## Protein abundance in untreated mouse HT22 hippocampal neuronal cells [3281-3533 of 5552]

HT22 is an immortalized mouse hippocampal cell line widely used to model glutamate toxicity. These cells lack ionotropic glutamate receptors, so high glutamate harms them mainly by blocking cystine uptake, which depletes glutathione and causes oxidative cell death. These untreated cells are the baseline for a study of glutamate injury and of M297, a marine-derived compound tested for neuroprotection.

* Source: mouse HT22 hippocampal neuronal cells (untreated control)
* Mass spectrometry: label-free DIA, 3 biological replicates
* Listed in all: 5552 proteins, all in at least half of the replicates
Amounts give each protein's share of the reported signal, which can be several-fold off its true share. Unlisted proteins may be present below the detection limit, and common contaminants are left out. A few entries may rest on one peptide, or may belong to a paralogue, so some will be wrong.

| rank | gene | accession | protein | share (ppm) | seen in |
| --- | --- | --- | --- | --- | --- |
| 3281 | Slc25a20 | Q9Z2Z6 | Mitochondrial carnitine/acylcarnitine carrier protein | 17 | 3/3 |
| 3282 | Trrap | Q80YV3 | Transformation/transcription domain-associated protein | 17 | 2/3 |
| 3283 | Specc1 | Q5SXY1 | Cytospin-B | 17 | 2/3 |
| 3284 | Slc35a3 | Q8R1T4 | UDP-N-acetylglucosamine transporter | 17 | 3/3 |
| 3285 | Alg6 | Q3TAE8 | Dolichyl pyrophosphate Man9GlcNAc2 alpha-1,3-glucosyltransferase | 17 | 3/3 |
| 3286 | Maip1 | Q8BHE8 | m-AAA protease-interacting protein 1, mitochondrial | 17 | 3/3 |
| 3287 | Noa1 | Q9JJG9 | Nitric oxide-associated protein 1 | 17 | 3/3 |
| 3288 | Cdkn2aipnl | Q9D211 | CDKN2AIP N-terminal-like protein | 17 | 3/3 |
| 3289 | Sestd1 | Q80UK0 | SEC14 domain and spectrin repeat-containing protein 1 | 17 | 3/3 |
| 3290 | Trappc11 | B2RXC1 | Trafficking protein particle complex subunit 11 | 17 | 3/3 |
| 3291 | Tiprl | Q8BH58 | TIP41-like protein | 17 | 2/3 |
| 3292 | Pwp2 | Q8BU03 | Periodic tryptophan protein 2 homolog | 17 | 3/3 |
| 3293 | Med21 | Q9CQ39 | Mediator of RNA polymerase II transcription subunit 21 | 17 | 2/3 |
| 3294 | Cfap54 | Q8C6S9 | Cilia- and flagella-associated protein 54 | 17 | 3/3 |
| 3295 | Ctsl | P06797 | Procathepsin L | 17 | 3/3 |
| 3296 | Trir | Q9D735 | Telomerase RNA component interacting RNase | 17 | 2/3 |
| 3297 | Usp46 | P62069 | Ubiquitin carboxyl-terminal hydrolase 46 | 17 | 3/3 |
| 3298 | Morc4 | Q8BMD7 | MORC family CW-type zinc finger protein 4 | 17 | 3/3 |
| 3299 | Mapre3 | Q6PER3 | Microtubule-associated protein RP/EB family member 3 | 17 | 3/3 |
| 3300 | Cdc27 | A2A6Q5 | Cell division cycle protein 27 homolog | 17 | 3/3 |
| 3301 | Osbpl2 | Q8BX94 | Oxysterol-binding protein-related protein 2 | 17 | 3/3 |
| 3302 | Tbc1d24 | Q3UUG6 | TBC1 domain family member 24 | 17 | 3/3 |
| 3303 | Cbx6 | Q9DBY5 | Chromobox protein homolog 6 | 17 | 2/3 |
| 3304 | Ythdf1 | P59326 | YTH domain-containing family protein 1 | 17 | 3/3 |
| 3305 | Fcho2 | Q3UQN2 | F-BAR domain only protein 2 | 17 | 3/3 |
| 3306 | Snapin | Q9Z266 | SNARE-associated protein Snapin | 17 | 3/3 |
| 3307 | Smg8 | Q8VE18 | Nonsense-mediated mRNA decay factor SMG8 | 17 | 3/3 |
| 3308 | Hdhd5 | Q91WM2 | Haloacid dehalogenase-like hydrolase domain-containing 5 | 16 | 3/3 |
| 3309 | Hs2st1 | Q8R3H7 | Heparan sulfate 2-O-sulfotransferase 1 | 16 | 3/3 |
| 3310 | Lrrc8a | Q80WG5 | Volume-regulated anion channel subunit LRRC8A | 16 | 3/3 |
| 3311 | Gatb | Q99JT1 | Glutamyl-tRNA(Gln) amidotransferase subunit B, mitochondrial | 16 | 3/3 |
| 3312 | Mphosph8 | Q3TYA6 | M-phase phosphoprotein 8 | 16 | 3/3 |
| 3313 | Galnt1 | O08912 | Polypeptide N-acetylgalactosaminyltransferase 1 | 16 | 3/3 |
| 3314 | Gga2 | Q6P5E6 | ADP-ribosylation factor-binding protein GGA2 | 16 | 3/3 |
| 3315 | Pdcd2 | P46718 | Programmed cell death protein 2 | 16 | 3/3 |
| 3316 | Prkca | P20444 | Protein kinase C alpha type | 16 | 3/3 |
| 3317 | Dock6 | Q8VDR9 | Dedicator of cytokinesis protein 6 | 16 | 3/3 |
| 3318 | Ppp1r9b | Q6R891 | Neurabin-2 | 16 | 3/3 |
| 3319 | Tfip11 | Q9ERA6 | Tuftelin-interacting protein 11 | 16 | 3/3 |
| 3320 | Nif3l1 | Q9EQ80 | NIF3-like protein 1 | 16 | 2/3 |
| 3321 | Recql | Q9Z129 | ATP-dependent DNA helicase Q1 | 16 | 3/3 |
| 3322 | Rmdn1 | Q9DCV4 | Regulator of microtubule dynamics protein 1 | 16 | 3/3 |
| 3323 | Mbd3 | Q9Z2D8 | Methyl-CpG-binding domain protein 3 | 16 | 3/3 |
| 3324 | Rptor | Q8K4Q0 | Regulatory-associated protein of mTOR | 16 | 3/3 |
| 3325 | Stx5 | Q8K1E0 | Syntaxin-5 | 16 | 3/3 |
| 3326 | Slc39a11 | Q8BWY7 | Zinc transporter ZIP11 | 16 | 3/3 |
| 3327 | Sh3bp1 | P55194 | SH3 domain-binding protein 1 | 16 | 3/3 |
| 3328 | Scap | Q6GQT6 | Sterol regulatory element-binding protein cleavage-activating protein | 16 | 3/3 |
| 3329 | Rab11a | P62492 | Ras-related protein Rab-11A | 16 | 3/3 |
| 3330 | Prkar2b | P31324 | cAMP-dependent protein kinase type II-beta regulatory subunit | 16 | 2/3 |
| 3331 | Arvcf | P98203 | Splicing regulator ARVCF | 16 | 3/3 |
| 3332 | Ago1 | Q8CJG1 | Protein argonaute-1 | 16 | 3/3 |
| 3333 | Coq3 | Q8BMS4 | Ubiquinone biosynthesis O-methyltransferase, mitochondrial | 16 | 3/3 |
| 3334 | Fer | P70451 | Tyrosine-protein kinase Fer | 16 | 3/3 |
| 3335 | Arhgap18 | Q8K0Q5 | Rho GTPase-activating protein 18 | 16 | 3/3 |
| 3336 | Trim30a | P15533 | Tripartite motif-containing protein 30A | 16 | 3/3 |
| 3337 | Ptpn12 | P35831 | Tyrosine-protein phosphatase non-receptor type 12 | 16 | 3/3 |
| 3338 | Xpo7 | Q9EPK7 | Exportin-7 | 16 | 2/3 |
| 3339 | Kif20b | Q80WE4 | Kinesin-like protein KIF20B | 16 | 3/3 |
| 3340 | Rbm19 | Q8R3C6 | Probable RNA-binding protein 19 | 16 | 3/3 |
| 3341 | Trmt1l | A2RSY6 | tRNA (guanine(27)-N(2))-dimethyltransferase | 16 | 3/3 |
| 3342 | Hip1 | Q8VD75 | Huntingtin-interacting protein 1 | 16 | 3/3 |
| 3343 | Vps53 | Q8CCB4 | Vacuolar protein sorting-associated protein 53 homolog | 16 | 3/3 |
| 3344 | Mpp7 | Q8BVD5 | MAGUK p55 subfamily member 7 | 16 | 2/3 |
| 3345 | Ephb3 | P54754 | Ephrin type-B receptor 3 | 16 | 3/3 |
| 3346 | Uck2 | Q99PM9 | Uridine-cytidine kinase 2 | 16 | 3/3 |
| 3347 | Irf3 | P70671 | Interferon regulatory factor 3 | 16 | 3/3 |
| 3348 | Clpb | Q60649 | Mitochondrial disaggregase | 16 | 3/3 |
| 3349 | Gpnmb | Q99P91 | Transmembrane glycoprotein NMB | 16 | 3/3 |
| 3350 | Nop16 | Q9CPT5 | Nucleolar protein 16 | 16 | 3/3 |
| 3351 | Ints4 | Q8CIM8 | Integrator complex subunit 4 | 16 | 3/3 |
| 3352 | Abhd13 | Q80UX8 | Protein ABHD13 | 16 | 3/3 |
| 3353 | Mcee | Q9D1I5 | Methylmalonyl-CoA epimerase, mitochondrial | 16 | 3/3 |
| 3354 | Usp30 | Q3UN04 | Ubiquitin carboxyl-terminal hydrolase 30 | 16 | 3/3 |
| 3355 | Tor1a | Q9ER39 | Torsin-1A | 16 | 3/3 |
| 3356 | Armc6 | Q8BNU0 | Armadillo repeat-containing protein 6 | 16 | 3/3 |
| 3357 | Slc12a9 | Q99MR3 | Solute carrier family 12 member 9 | 16 | 3/3 |
| 3358 | Mgat2 | Q921V5 | Alpha-1,6-mannosyl-glycoprotein 2-beta-N-acetylglucosaminyltransferase | 16 | 3/3 |
| 3359 | Prps2 | Q9CS42 | Ribose-phosphate pyrophosphokinase 2 | 16 | 3/3 |
| 3360 | Pum3 | Q8BKS9 | Pumilio homolog 3 | 16 | 3/3 |
| 3361 | Cnot7 | Q60809 | CCR4-NOT transcription complex subunit 7 | 16 | 3/3 |
| 3362 | Tipin | Q91WA1 | TIMELESS-interacting protein | 16 | 3/3 |
| 3363 | Npc1 | O35604 | NPC intracellular cholesterol transporter 1 | 16 | 3/3 |
| 3364 | Tpx2 | A2APB8 | Targeting protein for Xklp2 | 16 | 2/3 |
| 3365 | Adck1 | Q9D0L4 | AarF domain-containing protein kinase 1 | 16 | 3/3 |
| 3366 | Fancd2 | Q80V62 | Fanconi anemia group D2 protein homolog | 16 | 3/3 |
| 3367 | Tbc1d17 | Q8BYH7 | TBC1 domain family member 17 | 16 | 3/3 |
| 3368 | Cd2bp2 | Q9CWK3 | CD2 antigen cytoplasmic tail-binding protein 2 | 16 | 2/3 |
| 3369 | Ctdnep1 | Q3TP92 | CTD nuclear envelope phosphatase 1 | 16 | 3/3 |
| 3370 | Cdkn2aip | Q8BI72 | CDKN2A-interacting protein | 16 | 2/3 |
| 3371 | Odr4 | Q4PJX1 | Protein odr-4 homolog | 16 | 3/3 |
| 3372 | Tmem263 | Q9DAM7 | Transmembrane protein 263 | 16 | 3/3 |
| 3373 | Acbd5 | Q5XG73 | Acyl-CoA-binding domain-containing protein 5 | 16 | 3/3 |
| 3374 | Aak1 | Q3UHJ0 | AP2-associated protein kinase 1 | 16 | 3/3 |
| 3375 | Mettl21A | Q9CQL0 | Protein N-lysine methyltransferase METTL21A | 16 | 3/3 |
| 3376 | Pon2 | Q62086 | Serum paraoxonase/arylesterase 2 | 16 | 2/3 |
| 3377 | Znf598 | Q80YR4 | E3 ubiquitin-protein ligase ZNF598 | 16 | 3/3 |
| 3378 | Adar | Q99MU3 | Double-stranded RNA-specific adenosine deaminase | 16 | 3/3 |
| 3379 | Fkbp7 | O54998 | Peptidyl-prolyl cis-trans isomerase FKBP7 | 16 | 3/3 |
| 3380 | Ndufaf5 | A2APY7 | Arginine-hydroxylase NDUFAF5, mitochondrial | 16 | 3/3 |
| 3381 | Usp25 | P57080 | Ubiquitin carboxyl-terminal hydrolase 25 | 16 | 2/3 |
| 3382 | Naa25 | Q8BWZ3 | N-alpha-acetyltransferase 25, NatB auxiliary subunit | 16 | 3/3 |
| 3383 | Arfgap2 | Q99K28 | ADP-ribosylation factor GTPase-activating protein 2 | 16 | 2/3 |
| 3384 | Wdr6 | Q99ME2 | tRNA (34-2'-O)-methyltransferase regulator WDR6 | 16 | 3/3 |
| 3385 | Elp4 | Q9ER73 | Elongator complex protein 4 | 16 | 3/3 |
| 3386 | Tk2 | Q9R088 | Thymidine kinase 2, mitochondrial | 16 | 3/3 |
| 3387 | Nectin2 | P32507 | Nectin-2 | 16 | 3/3 |
| 3388 | Nt5c3a | Q9D020 | Cytosolic 5'-nucleotidase 3A | 16 | 3/3 |
| 3389 | Isoc2a | P85094 | Isochorismatase domain-containing protein 2A | 16 | 3/3 |
| 3390 | Fyco1 | Q8VDC1 | FYVE and coiled-coil domain-containing protein 1 | 16 | 3/3 |
| 3391 | Hbs1l | Q69ZS7 | HBS1-like protein | 16 | 3/3 |
| 3392 | Hirip3 | Q8BLH7 | HIRA-interacting protein 3 | 16 | 3/3 |
| 3393 | Stambp | Q9CQ26 | STAM-binding protein | 16 | 3/3 |
| 3394 | Gtf2f1 | Q3THK3 | General transcription factor IIF subunit 1 | 16 | 3/3 |
| 3395 | Acox3 | Q9EPL9 | Peroxisomal acyl-coenzyme A oxidase 3 | 15 | 3/3 |
| 3396 | Tapt1 | Q4VBD2 | Transmembrane anterior posterior transformation protein 1 | 15 | 3/3 |
| 3397 | Trim16 | Q99PP9 | Tripartite motif-containing protein 16 | 15 | 3/3 |
| 3398 | Q9D7E4 | Q9D7E4 | UPF0449 protein C19orf25 homolog | 15 | 2/3 |
| 3399 | Gins3 | Q9CY94 | DNA replication complex GINS protein PSF3 | 15 | 3/3 |
| 3400 | Sra1 | Q80VJ2 | Steroid receptor RNA activator 1 | 15 | 2/3 |
| 3401 | Tmed1 | Q3V009 | Transmembrane emp24 domain-containing protein 1 | 15 | 3/3 |
| 3402 | Ears2 | Q9CXJ1 | Nondiscriminating glutamyl-tRNA synthetase EARS2, mitochondrial | 15 | 3/3 |
| 3403 | Naa20 | P61600 | N-alpha-acetyltransferase 20 | 15 | 3/3 |
| 3404 | Mprip | P97434 | Myosin phosphatase Rho-interacting protein | 15 | 2/3 |
| 3405 | Mettl13 | Q91YR5 | eEF1A lysine and N-terminal methyltransferase | 15 | 3/3 |
| 3406 | Trmt5 | Q9D0C4 | tRNA (guanine(37)-N(1))-methyltransferase | 15 | 3/3 |
| 3407 | Rab22a | P35285 | Ras-related protein Rab-22A | 15 | 3/3 |
| 3408 | Serpina3g | Q5I2A0 | Serine protease inhibitor A3G | 15 | 3/3 |
| 3409 | Zhx2 | Q8C0C0 | Zinc fingers and homeoboxes protein 2 | 15 | 3/3 |
| 3410 | Tmem186 | Q9CR76 | Transmembrane protein 186 | 15 | 3/3 |
| 3411 | Tut1 | Q8R3F9 | Speckle targeted PIP5K1A-regulated poly(A) polymerase | 15 | 3/3 |
| 3412 | Utp11 | Q9CZJ1 | Probable U3 small nucleolar RNA-associated protein 11 | 15 | 3/3 |
| 3413 | Ccdc86 | Q9JJ89 | Coiled-coil domain-containing protein 86 | 15 | 3/3 |
| 3414 | Ints3 | Q7TPD0 | Integrator complex subunit 3 | 15 | 3/3 |
| 3415 | Ndufa11 | Q9D8B4 | NADH dehydrogenase [ubiquinone] 1 alpha subcomplex subunit 11 | 15 | 3/3 |
| 3416 | Nrbp1 | Q99J45 | Nuclear receptor-binding protein | 15 | 3/3 |
| 3417 | Napg | Q9CWZ7 | Gamma-soluble NSF attachment protein | 15 | 3/3 |
| 3418 | Mrfap1 | Q9CQL7 | MORF4 family-associated protein 1 | 15 | 2/3 |
| 3419 | Ezh2 | Q61188 | Histone-lysine N-methyltransferase EZH2 | 15 | 2/3 |
| 3420 | Q6PIU9 | Q6PIU9 | Uncharacterized protein FLJ45252 homolog | 15 | 3/3 |
| 3421 | Ppp2r5e | Q61151 | Serine/threonine-protein phosphatase 2A 56 kDa regulatory subunit epsilon isoform | 15 | 3/3 |
| 3422 | Shcbp1 | Q9Z179 | SHC SH2 domain-binding protein 1 | 15 | 3/3 |
| 3423 | Fbln2 | P37889 | Fibulin-2 | 15 | 2/3 |
| 3424 | Pars2 | Q8CFI5 | Probable proline--tRNA ligase, mitochondrial | 15 | 3/3 |
| 3425 | Gopc | Q8BH60 | Golgi-associated PDZ and coiled-coil motif-containing protein | 15 | 3/3 |
| 3426 | Sart1 | Q9Z315 | U4/U6.U5 tri-snRNP-associated protein 1 | 15 | 2/3 |
| 3427 | Slc2a1 | P17809 | Solute carrier family 2, facilitated glucose transporter member 1 | 15 | 3/3 |
| 3428 | Tsc2 | Q61037 | Tuberin | 15 | 2/3 |
| 3429 | Rab12 | P35283 | Ras-related protein Rab-12 | 15 | 3/3 |
| 3430 | Srrm1 | Q52KI8 | Serine/arginine repetitive matrix protein 1 | 15 | 2/3 |
| 3431 | Ilkap | Q8R0F6 | Integrin-linked kinase-associated serine/threonine phosphatase 2C | 15 | 2/3 |
| 3432 | Tsr3 | Q5HZH2 | 18S rRNA aminocarboxypropyltransferase | 15 | 3/3 |
| 3433 | Atl1 | Q8BH66 | Atlastin-1 | 15 | 3/3 |
| 3434 | Cdk5rap2 | Q8K389 | CDK5 regulatory subunit-associated protein 2 | 15 | 3/3 |
| 3435 | Uxs1 | Q91XL3 | UDP-glucuronic acid decarboxylase 1 | 15 | 3/3 |
| 3436 | Arrb2 | Q91YI4 | Beta-arrestin-2 | 15 | 3/3 |
| 3437 | Ebna1bp2 | Q9D903 | Probable rRNA-processing protein EBP2 | 15 | 2/3 |
| 3438 | Ciao1 | Q99KN2 | Probable cytosolic iron-sulfur protein assembly protein CIAO1 | 15 | 3/3 |
| 3439 | Eef2k | O08796 | Eukaryotic elongation factor 2 kinase | 15 | 2/3 |
| 3440 | Tia1 | P52912 | Cytotoxic granule associated RNA binding protein TIA1 | 15 | 3/3 |
| 3441 | Timm29 | Q8BGX2 | Mitochondrial import inner membrane translocase subunit Tim29 | 15 | 3/3 |
| 3442 | Mark3 | Q03141 | MAP/microtubule affinity-regulating kinase 3 | 15 | 2/3 |
| 3443 | Pde6d | O55057 | Retinal rod rhodopsin-sensitive cGMP 3',5'-cyclic phosphodiesterase subunit delta | 15 | 3/3 |
| 3444 | Cacul1 | Q8R0X2 | CDK2-associated and cullin domain-containing protein 1 | 15 | 3/3 |
| 3445 | Gigyf2 | Q6Y7W8 | GRB10-interacting GYF protein 2 | 15 | 3/3 |
| 3446 | Vps8 | Q0P5W1 | Vacuolar protein sorting-associated protein 8 homolog | 15 | 2/3 |
| 3447 | Fhip2a | Q8CDM8 | FHF complex subunit HOOK interacting protein 2A | 15 | 2/3 |
| 3448 | Commd6 | Q3V4B5 | COMM domain-containing protein 6 | 15 | 3/3 |
| 3449 | Jmjd6 | Q9ERI5 | Bifunctional arginine demethylase and lysyl-hydroxylase JMJD6 | 15 | 3/3 |
| 3450 | Ubr5 | Q80TP3 | E3 ubiquitin-protein ligase UBR5 | 15 | 2/3 |
| 3451 | Tprkb | Q8QZZ7 | EKC/KEOPS complex subunit Tprkb | 15 | 2/3 |
| 3452 | Srsf4 | Q8VE97 | Serine/arginine-rich splicing factor 4 | 15 | 3/3 |
| 3453 | Erc1 | Q99MI1 | ELKS/Rab6-interacting/CAST family member 1 | 15 | 2/3 |
| 3454 | Spc25 | Q3UA16 | Kinetochore protein Spc25 | 15 | 3/3 |
| 3455 | Mak16 | Q8BGS0 | Protein MAK16 homolog | 15 | 3/3 |
| 3456 | Efl1 | Q8C0D5 | Elongation factor-like GTPase 1 | 15 | 2/3 |
| 3457 | Stim2 | P83093 | Stromal interaction molecule 2 | 15 | 3/3 |
| 3458 | Cstf3 | Q99LI7 | Cleavage stimulation factor subunit 3 | 15 | 2/3 |
| 3459 | Fv4 | P11370 | Retrovirus-related Env polyprotein from Fv-4 locus | 15 | 3/3 |
| 3460 | Rbm17 | Q8JZX4 | Splicing factor 45 | 15 | 2/3 |
| 3461 | Faim | Q9WUD8 | Fas apoptotic inhibitory molecule 1 | 15 | 3/3 |
| 3462 | Ndfip1 | Q8R0W6 | NEDD4 family-interacting protein 1 | 15 | 2/3 |
| 3463 | Fmc1 | Q9CR13 | Protein FMC1 homolog | 15 | 3/3 |
| 3464 | Rfc1 | P35601 | Replication factor C subunit 1 | 15 | 3/3 |
| 3465 | Mycbp | Q9EQS3 | c-Myc-binding protein | 15 | 3/3 |
| 3466 | Lbp | Q61805 | Lipopolysaccharide-binding protein | 15 | 2/3 |
| 3467 | Slc26a2 | Q62273 | Sulfate transporter | 15 | 3/3 |
| 3468 | Scyl2 | Q8CFE4 | SCY1-like protein 2 | 15 | 3/3 |
| 3469 | Tmem14c | Q9CQN6 | Transmembrane protein 14C | 15 | 2/3 |
| 3470 | Hykk | Q5U5V2 | Hydroxylysine kinase | 15 | 3/3 |
| 3471 | Tle1 | Q62440 | Transducin-like enhancer protein 1 | 15 | 3/3 |
| 3472 | Smndc1 | Q8BGT7 | Survival of motor neuron-related-splicing factor 30 | 15 | 3/3 |
| 3473 | Nck1 | Q99M51 | SH2/SH3 adapter protein Nck1 | 15 | 3/3 |
| 3474 | Plscr2 | Q9DCW2 | Phospholipid scramblase 2 | 15 | 3/3 |
| 3475 | Zzz3 | Q6KAQ7 | ZZ-type zinc finger-containing protein 3 | 15 | 3/3 |
| 3476 | Ubxn6 | Q99PL6 | UBX domain-containing protein 6 | 15 | 3/3 |
| 3477 | Ranbp9 | P69566 | Ran-binding protein 9 | 15 | 3/3 |
| 3478 | Pam16 | Q9CQV1 | Mitochondrial import inner membrane translocase subunit TIM16 | 15 | 3/3 |
| 3479 | Prkd2 | Q8BZ03 | Serine/threonine-protein kinase D2 | 15 | 3/3 |
| 3480 | Plcg1 | Q62077 | 1-phosphatidylinositol 4,5-bisphosphate phosphodiesterase gamma-1 | 15 | 2/3 |
| 3481 | Dtd2 | Q8BHA3 | D-aminoacyl-tRNA deacylase 2 | 15 | 3/3 |
| 3482 | Ppp6r1 | Q7TSI3 | Serine/threonine-protein phosphatase 6 regulatory subunit 1 | 15 | 3/3 |
| 3483 | Katna1 | Q9WV86 | Katanin p60 ATPase-containing subunit A1 | 15 | 3/3 |
| 3484 | Bop1 | P97452 | Ribosome biogenesis protein BOP1 | 15 | 2/3 |
| 3485 | Steap2 | Q8BWB6 | Metalloreductase STEAP2 | 15 | 3/3 |
| 3486 | Ppp2r5c | Q60996 | Serine/threonine-protein phosphatase 2A 56 kDa regulatory subunit gamma isoform | 15 | 2/3 |
| 3487 | Abcb6 | Q9DC29 | ATP-binding cassette sub-family B member 6 | 15 | 3/3 |
| 3488 | Wipi2 | Q80W47 | WD repeat domain phosphoinositide-interacting protein 2 | 15 | 2/3 |
| 3489 | Hdac3 | O88895 | Histone deacetylase 3 | 15 | 3/3 |
| 3490 | Xylt2 | Q9EPL0 | Xylosyltransferase 2 | 15 | 3/3 |
| 3491 | Rbm12b1 | Q80YR9 | RNA-binding protein 12B-A | 15 | 3/3 |
| 3492 | Espl1 | P60330 | Separin | 15 | 3/3 |
| 3493 | Cpsf4 | Q8BQZ5 | Cleavage and polyadenylation specificity factor subunit 4 | 15 | 3/3 |
| 3494 | Ttf2 | Q5NC05 | Transcription termination factor 2 | 15 | 3/3 |
| 3495 | Chtf18 | Q8BIW9 | Chromosome transmission fidelity protein 18 homolog | 15 | 2/3 |
| 3496 | Psmf1 | Q8BHL8 | Proteasome inhibitor PI31 subunit | 15 | 2/3 |
| 3497 | Ppp2r1b | Q7TNP2 | Serine/threonine-protein phosphatase 2A 65 kDa regulatory subunit A beta isoform | 15 | 3/3 |
| 3498 | Dnajb6 | O54946 | DnaJ homolog subfamily B member 6 | 14 | 3/3 |
| 3499 | Gmppa | Q922H4 | Mannose-1-phosphate guanylyltransferase regulatory subunit alpha | 14 | 3/3 |
| 3500 | Nudt16l1 | Q8VHN8 | Tudor-interacting repair regulator protein | 14 | 2/3 |
| 3501 | Swi5 | Q8K3D3 | DNA repair protein SWI5 homolog | 14 | 3/3 |
| 3502 | Tomm40l | Q9CZR3 | Mitochondrial import receptor subunit TOM40B | 14 | 3/3 |
| 3503 | Slc39a13 | Q8BZH0 | Zinc transporter ZIP13 | 14 | 2/3 |
| 3504 | Cep43 | Q66JX5 | Centrosomal protein 43 | 14 | 3/3 |
| 3505 | Cdr2l | A2A6T1 | Cerebellar degeneration-related protein 2-like | 14 | 3/3 |
| 3506 | Ntpcr | Q9CQA9 | Cancer-related nucleoside-triphosphatase homolog | 14 | 3/3 |
| 3507 | Svil | Q8K4L3 | Supervillin | 14 | 2/3 |
| 3508 | Trim21 | Q62191 | E3 ubiquitin-protein ligase TRIM21 | 14 | 3/3 |
| 3509 | Imp4 | Q8VHZ7 | U3 small nucleolar ribonucleoprotein protein IMP4 | 14 | 2/3 |
| 3510 | Clcn7 | O70496 | H(+)/Cl(-) exchange transporter 7 | 14 | 3/3 |
| 3511 | Nfatc2ip | O09130 | NFATC2-interacting protein | 14 | 3/3 |
| 3512 | Pdk2 | Q9JK42 | [Pyruvate dehydrogenase (acetyl-transferring)] kinase isozyme 2, mitochondrial | 14 | 3/3 |
| 3513 | Prkd1 | Q62101 | Serine/threonine-protein kinase D1 | 14 | 3/3 |
| 3514 | Rrp1 | P56183 | Ribosomal RNA processing protein 1 homolog A | 14 | 2/3 |
| 3515 | Kif21a | Q9QXL2 | Kinesin-like protein KIF21A | 14 | 2/3 |
| 3516 | Terf2 | O35144 | Telomeric repeat-binding factor 2 | 14 | 3/3 |
| 3517 | Gnl3l | Q6PGG6 | Guanine nucleotide-binding protein-like 3-like protein | 14 | 3/3 |
| 3518 | Dtnb | O70585 | Dystrobrevin beta | 14 | 2/3 |
| 3519 | H2-L | P01897 | H-2 class I histocompatibility antigen, L-D alpha chain | 14 | 3/3 |
| 3520 | Ube2g1 | P62254 | Ubiquitin-conjugating enzyme E2 G1 | 14 | 3/3 |
| 3521 | Qtrt2 | B8ZXI1 | Queuine tRNA-ribosyltransferase accessory subunit 2 | 14 | 3/3 |
| 3522 | Mindy3 | Q9CV28 | Ubiquitin carboxyl-terminal hydrolase MINDY-3 | 14 | 3/3 |
| 3523 | Cep170 | Q6A065 | Centrosomal protein of 170 kDa | 14 | 3/3 |
| 3524 | Smad1 | P70340 | Mothers against decapentaplegic homolog 1 | 14 | 2/3 |
| 3525 | Fchsd2 | Q3USJ8 | F-BAR and double SH3 domains protein 2 | 14 | 3/3 |
| 3526 | Virma | A2AIV2 | Protein virilizer homolog | 14 | 3/3 |
| 3527 | Ncapg2 | Q6DFV1 | Condensin-2 complex subunit G2 | 14 | 3/3 |
| 3528 | Fbxl19 | Q6PB97 | F-box/LRR-repeat protein 19 | 14 | 3/3 |
| 3529 | Acad11 | Q80XL6 | Acyl-CoA dehydrogenase family member 11 | 14 | 3/3 |
| 3530 | Mrm1 | Q99J25 | rRNA methyltransferase 1, mitochondrial | 14 | 3/3 |
| 3531 | Ttpal | Q9D3D0 | Alpha-tocopherol transfer protein-like | 14 | 3/3 |
| 3532 | Anapc7 | Q9WVM3 | Anaphase-promoting complex subunit 7 | 14 | 2/3 |
| 3533 | Gpat3 | Q8C0N2 | Glycerol-3-phosphate acyltransferase 3 | 14 | 3/3 |